== LOC100785130, Importin N-terminal domain-containing protein in Glycine max [I1KAV1] ==

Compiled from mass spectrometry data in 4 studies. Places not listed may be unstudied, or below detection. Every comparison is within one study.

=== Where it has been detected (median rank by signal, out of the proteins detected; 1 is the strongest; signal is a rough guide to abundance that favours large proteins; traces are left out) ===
root | rank 760 of 5500 (1 study)
leaf | rank 1500 of 4500 (2 studies, 1300 to 1700)
tofu | rank 820 of 1300 (1 study)